# Staphylococcus aureus SAUSA300_0749, Gluconeogenesis factor [A0A0H2XK03]

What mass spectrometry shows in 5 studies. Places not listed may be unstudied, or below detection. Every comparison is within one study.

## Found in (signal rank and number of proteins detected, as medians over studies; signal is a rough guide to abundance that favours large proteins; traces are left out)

cultured cells	rank 830 of 1700 (4 studies, 810 to 1100)

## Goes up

16 h vs 3 h of growth, in cells of Staphylococcus aureus USA300 LAC grown in TSB: 1.9x (n=4)
growth on bovine serum vs growth on BHI, in Staphylococcus aureus JE2 (MRSA) cultures grown on agar: 2.6x (n=5)
growth in milk vs growth on BHI, in Staphylococcus aureus JE2 (MRSA) cultures grown on agar: 2.1x (n=5)

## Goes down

6 µM L15 (5 h) vs DMSO, in Staphylococcus aureus USA300 Lac (JE2) cells: 2x (n=4)